**A0A3Q2UG80 Methyl-CpG binding protein 2 in Gallus gallus**

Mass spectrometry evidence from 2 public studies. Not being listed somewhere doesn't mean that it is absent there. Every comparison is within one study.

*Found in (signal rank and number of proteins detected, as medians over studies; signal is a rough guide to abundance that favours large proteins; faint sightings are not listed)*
  bursa of Fabricius (Gallus gallus with Reticuloendotheliosis virus) | no. 1800 of 5600 (1 study)

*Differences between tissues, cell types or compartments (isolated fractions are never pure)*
  migrasomes (collagen) vs cell body [Gallus gallus embryo cells]: 3.8x lower (n=3)
  migrasomes (trypsin) vs cell body [Gallus gallus embryo cells]: 3.5x lower (n=2)